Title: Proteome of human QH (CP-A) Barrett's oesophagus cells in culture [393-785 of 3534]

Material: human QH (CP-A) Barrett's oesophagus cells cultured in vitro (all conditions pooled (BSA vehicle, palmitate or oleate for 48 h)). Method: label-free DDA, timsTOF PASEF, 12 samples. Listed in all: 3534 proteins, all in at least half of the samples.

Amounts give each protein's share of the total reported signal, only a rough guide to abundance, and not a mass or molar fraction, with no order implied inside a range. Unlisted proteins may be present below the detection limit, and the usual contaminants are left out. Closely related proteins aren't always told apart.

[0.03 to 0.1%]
- AARS1 – Alanine--tRNA ligase, cytoplasmic [P49588]
- ABCF1 – ATP-binding cassette sub-family F member 1 [Q8NE71]
- ACAT1 – Acetyl-CoA acetyltransferase, mitochondrial [P24752]
- ACBD3 – Golgi resident protein GCP60 [Q9H3P7]
- ACLY – ATP-citrate synthase [P53396]
- ACO1 – Cytoplasmic aconitate hydratase [P21399]
- ACOT7 – Cytosolic acyl coenzyme A thioester hydrolase [O00154]
- ACSL3 – Fatty acid CoA ligase Acsl3 [O95573]
- AFG3L2 – Mitochondrial inner membrane m-AAA protease component AFG3L2 [Q9Y4W6]
- AHNAK – Neuroblast differentiation-associated protein AHNAK [Q09666]
- AIFM1 – Apoptosis-inducing factor 1, mitochondrial [O95831]
- AIMP1 – Aminoacyl tRNA synthase complex-interacting multifunctional protein 1 [Q12904]
- AK2 – Adenylate kinase 2, mitochondrial [P54819]
- ALDH18A1 – Delta-1-pyrroline-5-carboxylate synthase [P54886]
- ALDH9A1 – 4-trimethylaminobutyraldehyde dehydrogenase [P49189]
- ALDOC – Fructose-bisphosphate aldolase C [P09972]
- ANXA11 – Annexin A11 [P50995]
- ANXA3 – Annexin A3 [P12429]
- ANXA4 – Annexin A4 [P09525]
- ANXA8/ANXA8L1 – Annexin A8 [P13928]
- AP2B1 – AP-2 complex subunit beta [P63010]
- APEX1 – DNA repair nuclease/redox regulator APEX1 [P27695]
- API5 – Apoptosis inhibitor 5 [Q9BZZ5]
- ARCN1 – Coatomer subunit delta [P48444]
- ARF6 – ADP-ribosylation factor 6 [P62330]
- ASPH – Aspartyl/asparaginyl beta-hydroxylase [Q12797]
- ATIC – Bifunctional purine biosynthesis protein ATIC [P31939]
- ATL3 – Atlastin-3 [Q6DD88]
- ATOX1 – Copper transport protein ATOX1 [O00244]
- ATP1B1 – Sodium/potassium-transporting ATPase subunit beta-1 [P05026]
- ATP1B3 – Sodium/potassium-transporting ATPase subunit beta-3 [P54709]
- ATP2A2 – Sarcoplasmic/endoplasmic reticulum calcium ATPase 2 [P16615]
- ATP2B4 – Plasma membrane calcium-transporting ATPase 4 [P23634]
- ATP5F1C – ATP synthase F(1) complex subunit gamma, mitochondrial [P36542]
- ATP5PD – ATP synthase peripheral stalk subunit d, mitochondrial [O75947]
- ATP5PF – ATP synthase peripheral stalk subunit F6, mitochondrial [P18859]
- ATP6V1A – V-type proton ATPase catalytic subunit A [P38606]
- ATXN2L – Ataxin-2-like protein [Q8WWM7]
- B2M – Beta-2-microglobulin [P61769]
- BOLA2 – BolA-like protein 2 [Q9H3K6]
- CALD1 – Caldesmon [Q05682]
- CAPG – Macrophage-capping protein [P40121]
- CAPN2 – Calpain-2 catalytic subunit [P17655]
- CAPRIN1 – Caprin-1 [Q14444]
- CASP8 – Caspase-8 [Q14790]
- CAT – Catalase [P04040]
- CAVIN1 – Caveolae-associated protein 1 [Q6NZI2]
- CAVIN3 – Caveolae-associated protein 3 [Q969G5]
- CCT5 – T-complex protein 1 subunit epsilon [P48643]
- CCT8 – T-complex protein 1 subunit theta [P50990]
- CD9 – CD9 antigen [P21926]
- CISD1 – CDGSH iron-sulfur domain-containing protein 1 [Q9NZ45]
- CKMT1A – Creatine kinase U-type, mitochondrial [P12532]
- CLINT1 – Clathrin interactor 1 [Q14677]
- CLTA – Clathrin light chain A [P09496]
- CMPK1 – UMP-CMP kinase [P30085]
- CNPY2 – Protein canopy homolog 2 [Q9Y2B0]
- COPB2 – Coatomer subunit beta' [P35606]
- COPE – Coatomer subunit epsilon [O14579]
- COPS4 – COP9 signalosome complex subunit 4 [Q9BT78]
- COPS7A – COP9 signalosome complex subunit 7a [Q9UBW8]
- CORO1C – Coronin-1C [Q9ULV4]
- COX6B1 – Cytochrome c oxidase subunit 6B1 [P14854]
- COX6C – Cytochrome c oxidase subunit 6C [P09669]
- CPNE3 – Copine-3 [O75131]
- CRKL – Crk-like protein [P46109]
- CRTAP – Cartilage-associated protein [O75718]
- CSE1L – Exportin-2 [P55060]
- CSTB – Cystatin-B [P04080]
- CTSC – Dipeptidyl peptidase 1 [P53634]
- CTSZ – Cathepsin Z [Q9UBR2]
- CYGB – Cytoglobin [Q8WWM9]
- DBN1 – Drebrin [Q16643]
- DCTD – Deoxycytidylate deaminase [P32321]
- DCTN1 – Dynactin subunit 1 [Q14203]
- DDOST – Dolichyl-diphosphooligosaccharide--protein glycosyltransferase 48 kDa subunit [P39656]
- DDX17 – Probable ATP-dependent RNA helicase DDX17 [Q92841]
- DDX3X – ATP-dependent RNA helicase DDX3X [O00571]
- DHX9 – ATP-dependent RNA helicase A [Q08211]
- DLAT – Dihydrolipoyllysine-residue acetyltransferase component of pyruvate dehydrogenase complex, mitochondrial [P10515]
- DLST – Dihydrolipoyllysine-residue succinyltransferase component of 2-oxoglutarate dehydrogenase complex, mitochondrial [P36957]
- DNAJB11 – DnaJ homolog subfamily B member 11 [Q9UBS4]
- DYNC1I2 – Cytoplasmic dynein 1 intermediate chain 2 [Q13409]
- DYNLL2 – Dynein light chain 2, cytoplasmic [Q96FJ2]
- ECHS1 – Enoyl-CoA hydratase, mitochondrial [P30084]
- EIF2S1 – Eukaryotic translation initiation factor 2 subunit 1 [P05198]
- EIF3M – Eukaryotic translation initiation factor 3 subunit M [Q7L2H7]
- EIF4B – Eukaryotic translation initiation factor 4B [P23588]
- EIF6 – Eukaryotic translation initiation factor 6 [P56537]
- ELOB – Elongin-B [Q15370]
- ELOC – Elongin-C [Q15369]
- EPRS1 – Bifunctional glutamate/proline--tRNA ligase [P07814]
- ERGIC1 – Endoplasmic reticulum-Golgi intermediate compartment protein 1 [Q969X5]
- ERO1A – ERO1-like protein alpha [Q96HE7]
- EXOC4 – Exocyst complex component 4 [Q96A65]
- FASN – Fatty acid synthase [P49327]
- FDPS – Farnesyl pyrophosphate synthase [P14324]
- FDXR – NADPH:adrenodoxin oxidoreductase, mitochondrial [P22570]
- FHL1 – Four and a half LIM domains protein 1 [Q13642]
- FHOD3 – FH1/FH2 domain-containing protein 3 [Q2V2M9]
- FKBP4 – Peptidyl-prolyl cis-trans isomerase FKBP4 [Q02790]
- FKBP7 – Peptidyl-prolyl cis-trans isomerase FKBP7 [Q9Y680]
- FLNC – Filamin-C [Q14315]
- FLOT1 – Flotillin-1 [O75955]
- FUBP1 – Far upstream element-binding protein 1 [Q96AE4]
- G3BP1 – Ras GTPase-activating protein-binding protein 1 [Q13283]
- G3BP2 – Ras GTPase-activating protein-binding protein 2 [Q9UN86]
- GAA – Lysosomal alpha-glucosidase [P10253]
- GATD3 – Glutamine amidotransferase-like class 1 domain-containing protein 3, mitochondrial [P0DPI2]
- GBE1 – 1,4-alpha-glucan-branching enzyme [Q04446]
- GCN1 – Stalled ribosome sensor GCN1 [Q92616]
- GDI2 – Rab GDP dissociation inhibitor beta [P50395]
- GEMIN5 – Gem-associated protein 5 [Q8TEQ6]
- GET3 – ATPase GET3 [O43681]
- GLG1 – Golgi apparatus protein 1 [Q92896]
- GLO1 – Lactoylglutathione lyase [Q04760]
- GON7 – EKC/KEOPS complex subunit GON7 [Q9BXV9]
- GSPT1 – Eukaryotic peptide chain release factor GTP-binding subunit ERF3A [P15170]
- GSTO1 – Glutathione S-transferase omega-1 [P78417]
- HACD3 – Very-long-chain (3R)-3-hydroxyacyl-CoA dehydratase 3 [Q9P035]
- HADHA – Trifunctional enzyme subunit alpha, mitochondrial [P40939]
- HDHD5 – Haloacid dehalogenase-like hydrolase domain-containing 5 [Q9BXW7]
- HEXB – Beta-hexosaminidase subunit beta [P07686]
- HMGB2 – High mobility group protein B2 [P26583]
- HMGN2 – Non-histone chromosomal protein HMG-17 [P05204]
- HNRNPA0 – Heterogeneous nuclear ribonucleoprotein A0 [Q13151]
- HNRNPAB – Heterogeneous nuclear ribonucleoprotein A/B [Q99729]
- HNRNPDL – Heterogeneous nuclear ribonucleoprotein D-like [O14979]
- HSD17B10 – 3-hydroxyacyl-CoA dehydrogenase type-2 [Q99714]
- HSD17B4 – Peroxisomal multifunctional enzyme type 2 [P51659]
- HSDL2 – Hydroxysteroid dehydrogenase-like protein 2 [Q6YN16]
- HYOU1 – Hypoxia up-regulated protein 1 [Q9Y4L1]
- IDH3G – Isocitrate dehydrogenase [NAD] subunit gamma, mitochondrial [P51553]
- IFI16 – Gamma-interferon-inducible protein 16 [Q16666]
- IFI35 – Interferon-induced 35 kDa protein [P80217]
- ILF2 – Interleukin enhancer-binding factor 2 [Q12905]
- ILF3 – Interleukin enhancer-binding factor 3 [Q12906]
- IPO7 – Importin-7 [O95373]
- JPT1 – Jupiter microtubule associated homolog 1 [Q9UK76]
- KHSRP – Far upstream element-binding protein 2 [Q92945]
- KIF4A/KIF4B – Chromosome-associated kinesin KIF4A [O95239]
- KRT18 – Keratin, type I cytoskeletal 18 [P05783]
- KTN1 – Kinectin [Q86UP2]
- LAMA5 – Laminin subunit alpha-5 [O15230]
- LARS1 – Leucine--tRNA ligase, cytoplasmic [Q9P2J5]
- LETM1 – Mitochondrial proton/calcium exchanger protein [O95202]
- LGALS3 – Galectin-3 [P17931]
- LIPA – Lysosomal acid lipase/cholesteryl ester hydrolase [P38571]
- LMAN2 – Vesicular integral-membrane protein VIP36 [Q12907]
- LMNB1 – Lamin-B1 [P20700]
- LONP1 – Lon protease homolog, mitochondrial [P36776]
- LSM8 – U6 snRNA-associated Sm-like protein LSm8 [O95777]
- LTA4H – Leukotriene A-4 hydrolase [P09960]
- MACF1 – Microtubule-actin cross-linking factor 1, isoforms 1/2/3/4/5 [Q9UPN3]
- MANF – Mesencephalic astrocyte-derived neurotrophic factor [P55145]
- MAP4 – Microtubule-associated protein 4 [P27816]
- MAPRE1 – Microtubule-associated protein RP/EB family member 1 [Q15691]
- MATR3 – Matrin-3 [P43243]
- MCFD2 – Multiple coagulation factor deficiency protein 2 [Q8NI22]
- MCM6 – DNA replication licensing factor MCM6 [Q14566]
- MESD – LRP chaperone MESD [Q14696]
- MGST3 – Glutathione S-transferase 3, mitochondrial [O14880]
- MLEC – Malectin [Q14165]
- MME – Neprilysin [P08473]
- MRPL44 – Large ribosomal subunit protein mL44 [Q9H9J2]
- MTAP – S-methyl-5'-thioadenosine phosphorylase [Q13126]
- MYOF – Myoferlin [Q9NZM1]
- NAMPT – Nicotinamide phosphoribosyltransferase [P43490]
- NAP1L1 – Nucleosome assembly protein 1-like 1 [P55209]
- NAP1L4 – Nucleosome assembly protein 1-like 4 [Q99733]
- NDRG3 – Protein NDRG3 [Q9UGV2]
- NDUFA5 – NADH dehydrogenase [ubiquinone] 1 alpha subcomplex subunit 5 [Q16718]
- NDUFB10 – NADH dehydrogenase [ubiquinone] 1 beta subcomplex subunit 10 [O96000]
- NDUFS2 – NADH dehydrogenase [ubiquinone] iron-sulfur protein 2, mitochondrial [O75306]
- NEDD8 – Ubiquitin-like protein NEDD8 [Q15843]
- NNT – NAD(P) transhydrogenase, mitochondrial [Q13423]
- NOLC1 – Nucleolar and coiled-body phosphoprotein 1 [Q14978]
- NONO – Non-POU domain-containing octamer-binding protein [Q15233]
- NPC1 – NPC intracellular cholesterol transporter 1 [O15118]
- NPEPPS – Puromycin-sensitive aminopeptidase [P55786]
- NQO1 – NAD(P)H dehydrogenase [quinone] 1 [P15559]
- NSF – Vesicle-fusing ATPase [P46459]
- NSUN2 – RNA cytosine C(5)-methyltransferase NSUN2 [Q08J23]
- NUCB1 – Nucleobindin-1 [Q02818]
- NUTF2 – Nuclear transport factor 2 [P61970]
- OCIAD2 – OCIA domain-containing protein 2 [Q56VL3]
- OSBPL3 – Oxysterol-binding protein-related protein 3 [Q9H4L5]
- P4HA2 – Prolyl 4-hydroxylase subunit alpha-2 [O15460]
- PA2G4 – Proliferation-associated protein 2G4 [Q9UQ80]
- PABPC1/PABPC3 – Polyadenylate-binding protein 1 [P11940]
- PAFAH1B2 – Platelet-activating factor acetylhydrolase IB subunit alpha2 [P68402]
- PAK2 – Serine/threonine-protein kinase PAK 2 [Q13177]
- PARP1 – Poly [ADP-ribose] polymerase 1 [P09874]
- PCYOX1 – Prenylcysteine oxidase 1 [Q9UHG3]
- PDCD6IP – Programmed cell death 6-interacting protein [Q8WUM4]
- PDHA1 – Pyruvate dehydrogenase E1 component subunit alpha, somatic form, mitochondrial [P08559]
- PDHB – Pyruvate dehydrogenase E1 component subunit beta, mitochondrial [P11177]
- PDLIM1 – PDZ and LIM domain protein 1 [O00151]
- PDLIM5 – PDZ and LIM domain protein 5 [Q96HC4]
- PDXK – Pyridoxal kinase [O00764]
- PEA15 – Astrocytic phosphoprotein PEA-15 [Q15121]
- PFKM – ATP-dependent 6-phosphofructokinase, muscle type [P08237]
- PGD – 6-phosphogluconate dehydrogenase, decarboxylating [P52209]
- PGM1 – Phosphoglucomutase-1 [P36871]
- PHB1 – Prohibitin 1 [P35232]
- PLOD1 – Procollagen-lysine,2-oxoglutarate 5-dioxygenase 1 [Q02809]
- PLOD2 – Procollagen-lysine,2-oxoglutarate 5-dioxygenase 2 [O00469]
- PNP – Purine nucleoside phosphorylase [P00491]
- PNPO – Pyridoxine-5'-phosphate oxidase [Q9NVS9]
- POR – NADPH--cytochrome P450 reductase [P16435]
- POU2F1 – POU domain, class 2, transcription factor 1 [P14859]
- PPP1CA – Serine/threonine-protein phosphatase PP1-alpha catalytic subunit [P62136]
- PPP1CC – Serine/threonine-protein phosphatase PP1-gamma catalytic subunit [P36873]
- PPP2R1A – Serine/threonine-protein phosphatase 2A 65 kDa regulatory subunit A alpha isoform [P30153]
- PPP3CA/PPP3CB – Protein phosphatase 3 catalytic subunit alpha [Q08209]
- PRDX4 – Peroxiredoxin-4 [Q13162]
- PRPF3 – U4/U6 small nuclear ribonucleoprotein Prp3 [O43395]
- PSAP – Prosaposin [P07602]
- PSMA1 – Proteasome subunit alpha type-1 [P25786]
- PSMA5 – Proteasome subunit alpha type-5 [P28066]
- PSMA7 – Proteasome subunit alpha type-7 [O14818]
- PSMB1 – Proteasome subunit beta type-1 [P20618]
- PSMB7 – Proteasome subunit beta type-7 [Q99436]
- PSMB8 – Proteasome subunit beta type-8 [P28062]
- PSMC3 – 26S proteasome regulatory subunit 6A [P17980]
- PSMD12 – 26S proteasome non-ATPase regulatory subunit 12 [O00232]
- PSMD3 – 26S proteasome non-ATPase regulatory subunit 3 [O43242]
- PSMD6 – 26S proteasome non-ATPase regulatory subunit 6 [Q15008]
- PSME1 – Proteasome activator complex subunit 1 [Q06323]
- PSME3 – Proteasome activator complex subunit 3 [P61289]
- PTGR1 – Prostaglandin reductase 1 [Q14914]
- PTMA – Prothymosin alpha [P06454]
- PTPN1 – Tyrosine-protein phosphatase non-receptor type 1 [P18031]
- PTPRS – Receptor-type tyrosine-protein phosphatase S [Q13332]
- PUF60 – Poly(U)-binding-splicing factor PUF60 [Q9UHX1]
- PYGB – Glycogen phosphorylase, brain form [P11216]
- PYGL – Glycogen phosphorylase, liver form [P06737]
- PYM1 – Partner of Y14 and mago [Q9BRP8]
- QARS1 – Glutamine--tRNA ligase [P47897]
- RAB10 – Ras-related protein Rab-10 [P61026]
- RAB2A – Ras-related protein Rab-2A [P61019]
- RANBP1 – Ran-specific GTPase-activating protein [P43487]
- RANGAP1 – Ran GTPase-activating protein 1 [P46060]
- RARS1 – Arginine--tRNA ligase, cytoplasmic [P54136]
- RBBP4 – Histone-binding protein RBBP4 [Q09028]
- RBP1 – Retinol-binding protein 1 [P09455]
- RBX1 – E3 ubiquitin-protein ligase RBX1 [P62877]
- RPL12 – Large ribosomal subunit protein uL11 [P30050]
- RPL13 – Large ribosomal subunit protein eL13 [P26373]
- RPL14 – Large ribosomal subunit protein eL14 [P50914]
- RPL23 – Large ribosomal subunit protein uL14 [P62829]
- RPL35A – Large ribosomal subunit protein eL33 [P18077]
- RPL37A – Large ribosomal subunit protein eL43 [P61513]
- RPL9 – Large ribosomal subunit protein uL6 [P32969]
- RPRD1B – Regulation of nuclear pre-mRNA domain-containing protein 1B [Q9NQG5]
- RPS10 – Small ribosomal subunit protein eS10 [P46783]
- RPS14 – Small ribosomal subunit protein uS11 [P62263]
- RPS16 – Small ribosomal subunit protein uS9 [P62249]
- RPS2 – Small ribosomal subunit protein uS5 [P15880]
- RPS27 – Small ribosomal subunit protein eS27 [P42677]
- RPS5 – Small ribosomal subunit protein uS7 [P46782]
- RPS9 – Small ribosomal subunit protein uS4 [P46781]
- RRM2B – Ribonucleoside-diphosphate reductase subunit M2 B [Q7LG56]
- RTN4 – Reticulon-4 [Q9NQC3]
- SCP2 – Sterol carrier protein 2 [P22307]
- SCRN1 – Secernin-1 [Q12765]
- SEC22B – Vesicle-trafficking protein SEC22b [O75396]
- SEC23B – Protein transport protein Sec23B [Q15437]
- SEC31A – Protein transport protein Sec31A [O94979]
- SEPTIN7 – Septin-7 [Q16181]
- SEPTIN9 – Septin-9 [Q9UHD8]
- SET – Protein SET [Q01105]
- SF1 – Splicing factor 1 [Q15637]
- SFPQ – Splicing factor, proline- and glutamine-rich [P23246]
- SLC16A3 – Monocarboxylate transporter 4 [O15427]
- SLC25A3 – Solute carrier family 25 member 3 [Q00325]
- SLC25A5 – ADP/ATP translocase 2 [P05141]
- SLIRP – SRA stem-loop-interacting RNA-binding protein, mitochondrial [Q9GZT3]
- SNRPB/SNRPN – Small nuclear ribonucleoprotein-associated proteins B and B' [P14678]
- SNRPD1 – Small nuclear ribonucleoprotein Sm D1 [P62314]
- SOAT1 – Sterol O-acyltransferase 1 [P35610]
- SOD2 – Superoxide dismutase [Mn], mitochondrial [P04179]
- SPTBN1 – Spectrin beta chain, non-erythrocytic 1 [Q01082]
- SQOR – Sulfide:quinone oxidoreductase, mitochondrial [Q9Y6N5]
- SRP68 – Signal recognition particle subunit SRP68 [Q9UHB9]
- SRSF1 – Serine/arginine-rich splicing factor 1 [Q07955]
- SRSF2 – Serine/arginine-rich splicing factor 2 [Q01130]
- SRSF3 – Serine/arginine-rich splicing factor 3 [P84103]
- SSBP1 – Single-stranded DNA-binding protein, mitochondrial [Q04837]
- STT3B – Dolichyl-diphosphooligosaccharide--protein glycosyltransferase subunit STT3B [Q8TCJ2]
- STX12 – Syntaxin-12 [Q86Y82]
- SUCLG1 – Succinate--CoA ligase [ADP/GDP-forming] subunit alpha, mitochondrial [P53597]
- SULT1A4/SULT1A3 – Sulfotransferase 1A4 [P0DMN0]
- SUMO2 – Small ubiquitin-related modifier 2 [P61956]
- SUPT16H – FACT complex subunit SPT16 [Q9Y5B9]
- SYNCRIP – Heterogeneous nuclear ribonucleoprotein Q [O60506]
- SYNE2 – Nesprin-2 [Q8WXH0]
- TARS1 – Threonine--tRNA ligase 1, cytoplasmic [P26639]
- TMEM205 – Transmembrane protein 205 [Q6UW68]
- TMEM43 – Transmembrane protein 43 [Q9BTV4]
- TOMM22 – Mitochondrial import receptor subunit TOM22 homolog [Q9NS69]
- TOMM70 – Mitochondrial import receptor subunit TOM70 [O94826]
- TP53BP1 – TP53-binding protein 1 [Q12888]
- TP53I3 – Quinone oxidoreductase PIG3 [Q53FA7]
- TPD52L2 – Tumor protein D54 [O43399]
- TPP1 – Tripeptidyl-peptidase 1 [O14773]
- TPP2 – Tripeptidyl-peptidase 2 [P29144]
- TUBB4A – Tubulin beta-4A chain [P04350]
- TXNDC12 – Thioredoxin domain-containing protein 12 [O95881]
- TXNRD1 – Thioredoxin reductase 1, cytoplasmic [Q16881]
- UBA2 – SUMO-activating enzyme subunit 2 [Q9UBT2]
- UGGT1 – UDP-glucose:glycoprotein glucosyltransferase 1 [Q9NYU2]
- UNC13D – Protein unc-13 homolog D [Q70J99]
- UQCR10 – Cytochrome b-c1 complex subunit 9 [Q9UDW1]
- VAPB – Vesicle-associated membrane protein-associated protein B/C [O95292]
- VARS1 – Valine--tRNA ligase [P26640]
- VAT1 – Synaptic vesicle membrane protein VAT-1 homolog [Q99536]
- VCL – Vinculin [P18206]
- VPS35 – Vacuolar protein sorting-associated protein 35 [Q96QK1]
- WDR1 – WD repeat-containing protein 1 [O75083]
- WNK1 – Serine/threonine-protein kinase WNK1 [Q9H4A3]
- XRCC5 – X-ray repair cross-complementing protein 5 [P13010]
- YARS1 – Tyrosine--tRNA ligase, cytoplasmic [P54577]
- YWHAQ – 14-3-3 protein theta [P27348]
- ZYX – Zyxin [Q15942]

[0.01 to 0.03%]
- ACADSB – Short/branched chain specific acyl-CoA dehydrogenase, mitochondrial [P45954]
- ACTR2 – Actin-related protein 2 [P61160]
- ADH5 – Alcohol dehydrogenase class-3 [P11766]
- AKR1B10/AKR1B15 – Aldo-keto reductase family 1 member B10 [O60218]
- ALDH7A1 – Alpha-aminoadipic semialdehyde dehydrogenase [P49419]
- AP2A1 – AP-2 complex subunit alpha-1 [O95782]
- ATAD2B – ATPase family AAA domain-containing protein 2B [Q9ULI0]
- CAPZA1 – F-actin-capping protein subunit alpha-1 [P52907]
- CCT7 – T-complex protein 1 subunit eta [Q99832]
- CDC42 – Cell division control protein 42 homolog [P60953]
- CNPY3 – Protein canopy homolog 3 [Q9BT09]
- COQ6 – Ubiquinone biosynthesis monooxygenase COQ6, mitochondrial [Q9Y2Z9]
- COQ9 – Ubiquinone biosynthesis protein COQ9, mitochondrial [O75208]
- CPS1 – Carbamoyl-phosphate synthase [ammonia], mitochondrial [P31327]
- CTNNA1 – Catenin alpha-1 [P35221]
- CTNNB1 – Catenin beta-1 [P35222]
- CUL1 – Cullin-1 [Q13616]
- DNAJA2 – DnaJ homolog subfamily A member 2 [O60884]
- EFTUD2 – 116 kDa U5 small nuclear ribonucleoprotein component [Q15029]
- EIF3B – Eukaryotic translation initiation factor 3 subunit B [P55884]
- EIF3G – Eukaryotic translation initiation factor 3 subunit G [O75821]
- EIF3H – Eukaryotic translation initiation factor 3 subunit H [O15372]
- ETFA – Electron transfer flavoprotein subunit alpha, mitochondrial [P13804]
- FAM114A1 – Protein NOXP20 [Q8IWE2]
- FHL2 – Four and a half LIM domains protein 2 [Q14192]
- GLUD1/GLUD2 – Glutamate dehydrogenase 1, mitochondrial [P00367]
- HADH – Hydroxyacyl-coenzyme A dehydrogenase, mitochondrial [Q16836]
- HP1BP3 – Heterochromatin protein 1-binding protein 3 [Q5SSJ5]
- HPCAL1 – Hippocalcin-like protein 1 [P37235]
- IARS1 – Isoleucine--tRNA ligase, cytoplasmic [P41252]
- IDH3A – Isocitrate dehydrogenase [NAD] subunit alpha, mitochondrial [P50213]
- IPO5 – Importin-5 [O00410]
- ITPKC – Inositol-trisphosphate 3-kinase C [Q96DU7]
- KARS1 – Lysine--tRNA ligase [Q15046]
- LAMC1 – Laminin subunit gamma-1 [P11047]
- LMNB2 – Lamin-B2 [Q03252]
- LOX – Protein-lysine 6-oxidase [P28300]
- MOGS – Mannosyl-oligosaccharide glucosidase [Q13724]
- NANS – N-acetylneuraminate-9-phosphate synthase [Q9NR45]
- NPTN – Neuroplastin [Q9Y639]
- NUDCD1 – NudC domain-containing protein 1 [Q96RS6]
- PICALM – Phosphatidylinositol-binding clathrin assembly protein [Q13492]
- PRMT1 – Protein arginine N-methyltransferase 1 [Q99873]
- PSMA2 – Proteasome subunit alpha type-2 [P25787]
- PSMC4 – 26S proteasome regulatory subunit 6B [P43686]
- PSMC6 – 26S proteasome regulatory subunit 10B [P62333]
- PSMD1 – 26S proteasome non-ATPase regulatory subunit 1 [Q99460]
- RAB1B/RAB1C – Ras-related protein Rab-1B [Q9H0U4]
- RPS4X/RPS4Y1 – Small ribosomal subunit protein eS4, X isoform [P62701]
- SDHB – Succinate dehydrogenase [ubiquinone] iron-sulfur subunit, mitochondrial [P21912]
- SKP1 – S-phase kinase-associated protein 1 [P63208]
- SMS – Spermine synthase [P52788]
- SRP9 – Signal recognition particle 9 kDa protein [P49458]
- STK4 – Serine/threonine-protein kinase 4 [Q13043]
- TALDO1 – Transaldolase [P37837]
- TECR – Very-long-chain enoyl-CoA reductase [Q9NZ01]
- TES – Testin [Q9UGI8]
- TIMM9 – Mitochondrial import inner membrane translocase subunit Tim9 [Q9Y5J7]
- TMEM209 – Transmembrane protein 209 [Q96SK2]
- TNPO1 – Transportin-1 [Q92973]
- TRIM25 – E3 ubiquitin/ISG15 ligase TRIM25 [Q14258]
- TTLL12 – Tubulin--tyrosine ligase-like protein 12 [Q14166]
- TXN – Thioredoxin [P10599]
- UBE2L3 – Ubiquitin-conjugating enzyme E2 L3 [P68036]
- USO1 – General vesicular transport factor p115 [O60763]
- VAPA – Vesicle-associated membrane protein-associated protein A [Q9P0L0]
- VPS4B – Vacuolar protein sorting-associated protein 4B [O75351]
- YKT6 – Synaptobrevin homolog YKT6 [O15498]